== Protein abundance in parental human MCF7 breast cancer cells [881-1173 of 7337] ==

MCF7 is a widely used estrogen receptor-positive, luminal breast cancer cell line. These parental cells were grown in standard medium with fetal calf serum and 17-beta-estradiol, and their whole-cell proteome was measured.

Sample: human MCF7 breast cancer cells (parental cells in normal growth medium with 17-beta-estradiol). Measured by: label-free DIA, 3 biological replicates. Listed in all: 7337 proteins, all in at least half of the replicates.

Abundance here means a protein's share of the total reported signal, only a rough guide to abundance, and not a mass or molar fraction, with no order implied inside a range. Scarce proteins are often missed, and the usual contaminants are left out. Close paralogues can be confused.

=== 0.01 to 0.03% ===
ABCF1 (ATP-binding cassette sub-family F member 1); ACADVL (Very long-chain specific acyl-CoA dehydrogenase, mitochondrial); ACAT2 (Acetyl-CoA acetyltransferase, cytosolic); ADAR (Double-stranded RNA-specific adenosine deaminase); ADISSP (Adipose-secreted signaling protein); AFG3L2 (Mitochondrial inner membrane m-AAA protease component AFG3L2); AIFM1 (Apoptosis-inducing factor 1, mitochondrial); AK1 (Adenylate kinase isoenzyme 1); ANKFY1 (Rabankyrin-5); AP1B1 (AP-1 complex subunit beta-1); AP2A1 (AP-2 complex subunit alpha-1); AP2M1 (AP-2 complex subunit mu); ARF6 (ADP-ribosylation factor 6); ARL3 (ADP-ribosylation factor-like protein 3); ARPC5 (Actin-related protein 2/3 complex subunit 5); ATP1B1 (Sodium/potassium-transporting ATPase subunit beta-1); ATP5F1D (ATP synthase F(1) complex subunit delta, mitochondrial); ATP5PB (ATP synthase peripheral stalk subunit b, mitochondrial); ATXN2L (Ataxin-2-like protein); BCAP31 (B-cell receptor-associated protein 31); BCLAF1 (Bcl-2-associated transcription factor 1); BRIX1 (Ribosome biogenesis protein BRX1 homolog); BTF3L4 (Transcription factor BTF3 homolog 4); C1QBP (Complement component 1 Q subcomponent-binding protein, mitochondrial); CAPNS1 (Calpain small subunit 1); CAPZA2 (F-actin-capping protein subunit alpha-2); CBS (Cystathionine beta-synthase); CBX5 (Chromobox protein homolog 5); CC2D1A (Coiled-coil and C2 domain-containing protein 1A); CCAR2 (Cell cycle and apoptosis regulator protein 2).
CCDC6 (Coiled-coil domain-containing protein 6); CDC5L (Cell division cycle 5-like protein); CERS2 (Ceramide synthase 2); CHD4 (Chromodomain-helicase-DNA-binding protein 4); CKAP5 (Cytoskeleton-associated protein 5); CLIC3 (Chloride intracellular channel protein 3); CLIC4 (Chloride intracellular channel protein 4); CLTB (Clathrin light chain B); CNP (2',3'-cyclic-nucleotide 3'-phosphodiesterase); CNPY2 (Protein canopy homolog 2); COPB1 (Coatomer subunit beta); COPE (Coatomer subunit epsilon); COPG1 (Coatomer subunit gamma-1); COPS3 (COP9 signalosome complex subunit 3); CORO1C (Coronin-1C); COTL1 (Coactosin-like protein); CPT1A (Carnitine O-palmitoyltransferase 1, liver isoform); CRKL (Crk-like protein); CSK (Tyrosine-protein kinase CSK); CSNK1A1 (Casein kinase I isoform alpha); CSTF2 (Cleavage stimulation factor subunit 2); CTNNBL1 (Beta-catenin-like protein 1); CYB5B (Cytochrome b5 type B); DAZAP1 (DAZ-associated protein 1); DBNL (Drebrin-like protein); DCTPP1 (dCTP pyrophosphatase 1); DDX41 (Probable ATP-dependent RNA helicase DDX41); DDX42 (ATP-dependent RNA helicase DDX42); DDX54 (ATP-dependent RNA helicase DDX54); DECR2 (Peroxisomal 2,4-dienoyl-CoA reductase [(3E)-enoyl-CoA-producing]).
DHTKD1 (2-oxoadipate dehydrogenase complex component E1); DIABLO (Diablo IAP-binding mitochondrial protein); DIAPH1 (Protein diaphanous homolog 1); DLAT (Dihydrolipoyllysine-residue acetyltransferase component of pyruvate dehydrogenase complex, mitochondrial); DNAJA2 (DnaJ homolog subfamily A member 2); DNAJB1 (DnaJ homolog subfamily B member 1); DNM1L (Dynamin-1-like protein); DNM2 (Dynamin-2); DPM1 (Dolichol-phosphate mannosyltransferase subunit 1); DRG1 (Developmentally-regulated GTP-binding protein 1); DSP (Desmoplakin); DTYMK (Thymidylate kinase); DYNC1LI2 (Cytoplasmic dynein 1 light intermediate chain 2); EIF1 (Eukaryotic translation initiation factor 1); EIF2AK2 (Interferon-induced, double-stranded RNA-activated protein kinase); EIF3L (Eukaryotic translation initiation factor 3 subunit L); EIF3M (Eukaryotic translation initiation factor 3 subunit M); EIF5A (Eukaryotic translation initiation factor 5A-1); EIF5B (Eukaryotic translation initiation factor 5B); ELOC (Elongin-C); EMG1 (Ribosomal RNA small subunit methyltransferase NEP1); ERGIC1 (Endoplasmic reticulum-Golgi intermediate compartment protein 1); FAF2 (FAS-associated factor 2); FAM98A (Protein FAM98A); FDFT1 (Squalene synthase); FH (Fumarate hydratase, mitochondrial); GABARAPL2 (Gamma-aminobutyric acid receptor-associated protein-like 2); GARS1 (Glycine--tRNA ligase); GFM1 (Elongation factor G, mitochondrial); GLG1 (Golgi apparatus protein 1).
GLO1 (Lactoylglutathione lyase); GLUD1 (Glutamate dehydrogenase 1, mitochondrial); GNA13 (Guanine nucleotide-binding protein subunit alpha-13); GNAI3 (Guanine nucleotide-binding protein G(i) subunit alpha-3); GNAS (Guanine nucleotide-binding protein G(s) subunit alpha isoforms XLas); GNPDA1 (Glucosamine-6-phosphate deaminase 1); GPD1L (Glycerol-3-phosphate dehydrogenase 1-like protein); GPS1 (COP9 signalosome complex subunit 1); GRHPR (Glyoxylate reductase/hydroxypyruvate reductase); GRSF1 (G-rich sequence factor 1); GTPBP4 (GTP-binding protein 4); HAT1 (Histone acetyltransferase type B catalytic subunit); HDLBP (Vigilin); HEATR6 (HEAT repeat-containing protein 6); HM13 (Signal peptide peptidase); HMGA1 (High mobility group protein HMG-I/HMG-Y); HMGCS1 (Hydroxymethylglutaryl-CoA synthase, cytoplasmic); HNRNPUL1 (Heterogeneous nuclear ribonucleoprotein U-like protein 1); HSPA4L (Heat shock 70 kDa protein 4L); INF2 (Inverted formin-2); ITGA2 (Integrin alpha-2); ITPK1 (Inositol-tetrakisphosphate 1-kinase); LAD1 (Ladinin-1); LARP1 (La-related protein 1); LGALS3 (Galectin-3); LGALS3BP (Galectin-3-binding protein); LIG3 (DNA ligase 3); LMAN1 (Protein ERGIC-53); LMNB2 (Lamin-B2); LONP1 (Lon protease homolog, mitochondrial).
LPCAT1 (Lysophosphatidylcholine acyltransferase 1); LSM2 (U6 snRNA-associated Sm-like protein LSm2); LSM4 (U6 snRNA-associated Sm-like protein LSm4); LSM6 (U6 snRNA-associated Sm-like protein LSm6); LSM7 (U6 snRNA-associated Sm-like protein LSm7); LYPLA1 (Acyl-protein thioesterase 1); MAP4 (Microtubule-associated protein 4); MAVS (Mitochondrial antiviral-signaling protein); MCTS1 (Malignant T-cell-amplified sequence 1); METAP2 (Methionine aminopeptidase 2); MRPL1 (Large ribosomal subunit protein uL1m); MRPL17 (Large ribosomal subunit protein bL17m); MRPS34 (Small ribosomal subunit protein mS34); MRPS7 (Small ribosomal subunit protein uS7m); MRTO4 (mRNA turnover protein 4 homolog); MSH6 (DNA mismatch repair protein Msh6); MTCH2 (Mitochondrial carrier homolog 2); MTREX (Exosome RNA helicase MTR4); MYG1 (MYG1 exonuclease); MYL12B/MYL12A (Myosin regulatory light chain 12B); NAP1L4 (Nucleosome assembly protein 1-like 4); NAT10 (RNA cytidine acetyltransferase); NCBP1 (Nuclear cap-binding protein subunit 1); NDUFA13 (NADH dehydrogenase [ubiquinone] 1 alpha subcomplex subunit 13); NDUFA8 (NADH dehydrogenase [ubiquinone] 1 alpha subcomplex subunit 8); NDUFA9 (NADH dehydrogenase [ubiquinone] 1 alpha subcomplex subunit 9, mitochondrial); NDUFB10 (NADH dehydrogenase [ubiquinone] 1 beta subcomplex subunit 10); NDUFS1 (NADH-ubiquinone oxidoreductase 75 kDa subunit, mitochondrial); NDUFS8 (NADH dehydrogenase [ubiquinone] iron-sulfur protein 8, mitochondrial); NDUFV1 (NADH dehydrogenase [ubiquinone] flavoprotein 1, mitochondrial).
NDUFV2 (NADH dehydrogenase [ubiquinone] flavoprotein 2, mitochondrial); NIT2 (Omega-amidase NIT2); NLN (Neurolysin, mitochondrial); NOP16 (Nucleolar protein 16); NOP2 (28S rRNA (cytosine(4447)-C(5))-methyltransferase); NQO1 (NAD(P)H dehydrogenase [quinone] 1); NUDCD2 (NudC domain-containing protein 2); NUP155 (Nuclear pore complex protein Nup155); OGDH (2-oxoglutarate dehydrogenase complex component E1); OVCA2 (Esterase OVCA2); PAFAH1B1 (Platelet-activating factor acetylhydrolase IB subunit beta); PAK2 (Serine/threonine-protein kinase PAK 2); PARD6B (Partitioning defective 6 homolog beta); PARP1 (Poly [ADP-ribose] polymerase 1); PCBD1 (Pterin-4-alpha-carbinolamine dehydratase); PCK2 (Phosphoenolpyruvate carboxykinase [GTP], mitochondrial); PDCD10 (Programmed cell death protein 10); PELP1 (Proline-, glutamic acid- and leucine-rich protein 1); PEPD (Xaa-Pro dipeptidase); PFAS (Phosphoribosylformylglycinamidine synthase); PFDN5 (Prefoldin subunit 5); PGAM5 (Serine/threonine-protein phosphatase PGAM5, mitochondrial); PGP (Glycerol-3-phosphate phosphatase); PGRMC1 (Membrane-associated progesterone receptor component 1); PITRM1 (Presequence protease, mitochondrial); PLEC (Plectin); PLP2 (Proteolipid protein 2); PMM2 (Phosphomannomutase 2); PMPCA (Mitochondrial-processing peptidase subunit alpha); PMVK (Phosphomevalonate kinase).
PNN (Pinin); POLDIP2 (Polymerase delta-interacting protein 2); POLR2E (DNA-directed RNA polymerases I, II, and III subunit RPABC1); POR (NADPH--cytochrome P450 reductase); PPA2 (Inorganic pyrophosphatase 2, mitochondrial); PPIF (Peptidyl-prolyl cis-trans isomerase F, mitochondrial); PPIH (Peptidyl-prolyl cis-trans isomerase H); PPP1CB (Serine/threonine-protein phosphatase PP1-beta catalytic subunit); PPP1R10 (Serine/threonine-protein phosphatase 1 regulatory subunit 10); PPT1 (Palmitoyl-protein thioesterase 1); PREP (Prolyl endopeptidase); PREX1 (Phosphatidylinositol 3,4,5-trisphosphate-dependent Rac exchanger 1 protein); PRPF40A (Pre-mRNA-processing factor 40 homolog A); PSMC4 (26S proteasome regulatory subunit 6B); PSMD1 (26S proteasome non-ATPase regulatory subunit 1); PSMD2 (26S proteasome non-ATPase regulatory subunit 2); PSMD3 (26S proteasome non-ATPase regulatory subunit 3); PSMD5 (26S proteasome non-ATPase regulatory subunit 5); PSMG1 (Proteasome assembly chaperone 1); PSPC1 (Paraspeckle component 1); PTPA (Serine/threonine-protein phosphatase 2A activator); QARS1 (Glutamine--tRNA ligase); RAB14 (Ras-related protein Rab-14); RAB1A (Ras-related protein Rab-1A); RAE1 (mRNA export factor RAE1); RBBP7 (Histone-binding protein RBBP7); RBM25 (RNA-binding protein 25); RBM39 (RNA-binding protein 39); RDH11 (Retinol dehydrogenase 11); RMDN1 (Regulator of microtubule dynamics protein 1).
RMND1 (Required for meiotic nuclear division protein 1 homolog); RPA3 (Replication protein A 14 kDa subunit); RPL26 (Large ribosomal subunit protein uL24); RRM1 (Ribonucleoside-diphosphate reductase large subunit); RRP1 (Ribosomal RNA processing protein 1 homolog A); RRP12 (RRP12-like protein); S100A8 (Protein S100-A8); SAE1 (SUMO-activating enzyme subunit 1); SAFB (Scaffold attachment factor B1); SBDS (Ribosome maturation protein SBDS); SCD (Stearoyl-CoA desaturase); SCP2 (Sterol carrier protein 2); SDHB (Succinate dehydrogenase [ubiquinone] iron-sulfur subunit, mitochondrial); SEC23A (Protein transport protein Sec23A); SEC23B (Protein transport protein Sec23B); SEC24C (Protein transport protein Sec24C); SEC61B (Protein transport protein Sec61 subunit beta); SEPHS1 (Selenide, water dikinase 1); SERPINB6 (Serpin B6); SF1 (Splicing factor 1); SF3B4 (Splicing factor 3B subunit 4); SF3B6 (Splicing factor 3B subunit 6); SGTA (Small glutamine-rich tetratricopeptide repeat-containing protein alpha); SHMT1 (Serine hydroxymethyltransferase, cytosolic); SLC25A10 (Mitochondrial dicarboxylate carrier); SLC25A4 (ADP/ATP translocase 1); SMARCA5 (SWI/SNF-related matrix-associated actin-dependent regulator of chromatin subfamily A member 5); SMC1A (Structural maintenance of chromosomes protein 1A); SMU1 (WD40 repeat-containing protein SMU1); SNRPB2 (U2 small nuclear ribonucleoprotein B'').
SORD (Sorbitol dehydrogenase); SPCS3 (Signal peptidase complex subunit 3); SPRYD4 (SPRY domain-containing protein 4); SRP72 (Signal recognition particle subunit SRP72); SRRT (Serrate RNA effector molecule homolog); SRSF11 (Serine/arginine-rich splicing factor 11); SRSF5 (Serine/arginine-rich splicing factor 5); SSR4 (Translocon-associated protein subunit delta); STAU1 (Double-stranded RNA-binding protein Staufen homolog 1); STRAP (Serine-threonine kinase receptor-associated protein); SUCLA2 (Succinate--CoA ligase [ADP-forming] subunit beta, mitochondrial); SUCLG1 (Succinate--CoA ligase [ADP/GDP-forming] subunit alpha, mitochondrial); SUCLG2 (Succinate--CoA ligase [GDP-forming] subunit beta, mitochondrial); SULT2B1 (Sulfotransferase 2B1); SUPT16H (FACT complex subunit SPT16); SYAP1 (Synapse-associated protein 1); SYPL1 (Synaptophysin-like protein 1); TBCB (Tubulin-folding cofactor B); TCERG1 (Transcription elongation regulator 1); TCOF1 (Treacle protein); TFG (Protein TFG); THEM6 (Protein THEM6); TIMM50 (Mitochondrial import inner membrane translocase subunit TIM50); TLN1 (Talin-1); TM9SF3 (Transmembrane 9 superfamily member 3); TMCO1 (Calcium load-activated calcium channel); TMEM43 (Transmembrane protein 43); TOMM20 (Mitochondrial import receptor subunit TOM20 homolog); TOMM5 (Mitochondrial import receptor subunit TOM5 homolog); TOMM6 (Mitochondrial import receptor subunit TOM6 homolog).
TOMM70 (Mitochondrial import receptor subunit TOM70); TPD52 (Tumor protein D52); TRA2A (Transformer-2 protein homolog alpha); TRAPPC3 (Trafficking protein particle complex subunit 3); TRMT112 (Multifunctional methyltransferase subunit TRM112-like protein); TUBB3 (Tubulin beta-3 chain); UBAP2L (Ubiquitin-associated protein 2-like); UBE2C (Ubiquitin-conjugating enzyme E2 C); UBE2V2 (Ubiquitin-conjugating enzyme E2 variant 2); UBL3 (Ubiquitin-like protein 3); UBR4 (E3 ubiquitin-protein ligase UBR4); UBXN1 (UBX domain-containing protein 1); UGDH (UDP-glucose 6-dehydrogenase); UGP2 (UTP--glucose-1-phosphate uridylyltransferase); UMPS (Uridine 5'-monophosphate synthase); UQCRQ (Cytochrome b-c1 complex subunit 8); USP39 (Ubiquitin carboxyl-terminal hydrolase 39); VBP1 (Prefoldin subunit 3); VPS25 (Vacuolar protein-sorting-associated protein 25); VTA1 (Vacuolar protein sorting-associated protein VTA1 homolog); XPO5 (Exportin-5); YBX3 (Y-box-binding protein 3); ZMPSTE24 (CAAX prenyl protease 1 homolog).